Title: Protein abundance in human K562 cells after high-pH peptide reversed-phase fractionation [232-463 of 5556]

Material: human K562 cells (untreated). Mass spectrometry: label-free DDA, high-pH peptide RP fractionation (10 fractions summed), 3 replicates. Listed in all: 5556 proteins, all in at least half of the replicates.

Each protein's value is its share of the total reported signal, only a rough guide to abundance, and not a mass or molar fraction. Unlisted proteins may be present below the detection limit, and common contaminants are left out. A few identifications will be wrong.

YWHAG: 0.074%; CBX3: 0.074%; AARS1: 0.073%; LARS1: 0.073%; FKBP4: 0.073%; NONO: 0.073%; CRKL: 0.072%; SF3B1: 0.071%; NACA: 0.071%; PSMA1: 0.071%; SBDS: 0.071%; RPS15A: 0.07%; ILF2: 0.07%; DDX1: 0.07%; MAPK1: 0.069%; OAT: 0.069%; FLNB: 0.069%; PSMD2: 0.069%; RPL9: 0.067%; DLD: 0.067%; HADHA: 0.067%; RPL7A: 0.067%; SNRPD2: 0.066%; HMGA1: 0.066%; EIF2S3: 0.066%.
MDN1: 0.066%; NUP214: 0.065%; MAP4: 0.065%; G3BP1: 0.065%; EEF1B2: 0.064%; DARS1: 0.064%; RPL10A: 0.064%; RPL31: 0.064%; PPIB: 0.064%; TXN: 0.064%; RPS17: 0.064%; MTHFD1: 0.064%; DIAPH1: 0.064%; FUS: 0.063%; PSMA5: 0.063%; FERMT3: 0.063%; TMPO: 0.063%; HEATR1: 0.063%; MCM6: 0.063%; RPS19: 0.062%; RPS9: 0.062%; HNRNPAB: 0.062%; YBX3: 0.062%; DHX57: 0.062%; SRSF6: 0.061%.
CAND1: 0.061%; VDAC1: 0.061%; RPL21: 0.061%; UBA1: 0.061%; GLO1: 0.061%; PSMD11: 0.06%; GARS1: 0.06%; AP2B1: 0.06%; PSMC3: 0.06%; FUBP1: 0.06%; HSPH1: 0.06%; NAA15: 0.06%; RPS12: 0.06%; YWHAQ: 0.059%; EIF2S1: 0.059%; KRT18: 0.059%; PPP2R1A: 0.059%; PEBP1: 0.059%; HCFC1: 0.059%; PDLIM4: 0.058%; RPL18: 0.058%; PSMC4: 0.058%; CKAP5: 0.058%; RPL10: 0.058%; ARF1: 0.058%.
TUBA1A: 0.058%; PSMA6: 0.058%; SMC1A: 0.058%; CSDE1: 0.057%; HMGB2: 0.057%; IPO5: 0.057%; LAP3: 0.057%; ACO2: 0.057%; COPA: 0.057%; VPS35: 0.056%; TUBA4A: 0.056%; TIAL1: 0.056%; ANK1: 0.056%; HDGF: 0.056%; PDIA4: 0.056%; NUP205: 0.056%; RPS28: 0.056%; RPL13A: 0.056%; RPS5: 0.056%; QARS1: 0.056%; PSMA7: 0.056%; PDIA6: 0.056%; ST13: 0.055%; GANAB: 0.055%; HK1: 0.054%.
RUVBL2: 0.054%; EIF4H: 0.054%; WDR1: 0.054%; MTHFD1L: 0.054%; LUC7L2: 0.054%; WARS1: 0.054%; PRPS1: 0.053%; RPL22: 0.053%; PABPC4: 0.053%; GFPT1: 0.053%; KPNA2: 0.053%; PRPF19: 0.053%; SRSF3: 0.053%; SUPT16H: 0.053%; RCC1: 0.053%; SLC25A3: 0.052%; ATP1A1: 0.052%; PGAM1: 0.052%; GSPT1: 0.052%; CHD4: 0.052%; MTREX: 0.052%; EIF4A3: 0.052%; C1QBP: 0.051%; RUVBL1: 0.051%; ETFB: 0.051%.
ALDH1A2: 0.051%; ANP32B: 0.051%; RPL23: 0.051%; MARS1: 0.051%; PHB2: 0.051%; SNRNP70: 0.051%; FBL: 0.051%; CS: 0.05%; EIF3I: 0.05%; IQGAP1: 0.05%; RPS25: 0.05%; IPO7: 0.05%; NAP1L4: 0.05%; CAT: 0.05%; XPO5: 0.05%; SRRM2: 0.05%; EIF3J: 0.05%; RPS21: 0.049%; RPS11: 0.049%; PPP1CC: 0.049%; NSUN2: 0.049%; EIF3E: 0.049%; SPTA1: 0.049%; RPL27A: 0.049%; PSMA3: 0.049%.
HADHB: 0.049%; PRMT5: 0.049%; ERH: 0.049%; DDX17: 0.048%; TNPO1: 0.048%; ABCF2: 0.048%; CACYBP: 0.048%; PNP: 0.048%; MSH6: 0.048%; ETF1: 0.048%; SMARCC1: 0.048%; IGF2R: 0.048%; SRSF10: 0.048%; CALU: 0.048%; RPS26: 0.048%; MACF1: 0.047%; UPF1: 0.047%; GLRX3: 0.047%; POLR2B: 0.047%; PSMD1: 0.047%; EIF5: 0.047%; LARP1: 0.047%; MIF: 0.047%; EIF2S2: 0.047%; DLAT: 0.047%.
HSPB1: 0.047%; UQCRC1: 0.046%; HNRNPDL: 0.046%; NUP93: 0.046%; YWHAH: 0.046%; KHDRBS1: 0.046%; RBBP4: 0.046%; PSMC2: 0.046%; OLA1: 0.046%; PSMB1: 0.046%; RPL35A: 0.045%; HMGCS1: 0.045%; RNH1: 0.045%; SAE1: 0.045%; SMC4: 0.045%; PFAS: 0.045%; USP15: 0.045%; SRSF2: 0.045%; GEMIN5: 0.045%; BZW2: 0.045%; CAPZB: 0.045%; HSPBP1: 0.045%; MOV10: 0.044%; USO1: 0.044%; NAP1L1: 0.044%.
LONP1: 0.044%; PSMB5: 0.044%; SF3A1: 0.044%; MCM5: 0.043%; RPS10: 0.043%; HUWE1: 0.043%; U2AF2: 0.043%; SPTBN1: 0.043%; PSMD5: 0.043%; SARS1: 0.043%; PDCD11: 0.043%; GMFB: 0.043%; ARHGDIA: 0.043%; TPT1: 0.043%; RPS16: 0.043%; RAVER1: 0.043%; TBL3: 0.042%; SMARCA5: 0.042%; EIF3C: 0.042%; HNRNPH3: 0.042%; DUT: 0.042%; FARSB: 0.042%; RPL11: 0.042%; AMPD2: 0.042%; KARS1: 0.042%.
ALDOC: 0.042%; NAMPT: 0.042%; GNAI3: 0.042%; BTF3: 0.041%; EIF3L: 0.041%; HMBS: 0.041%; YWHAB: 0.041%.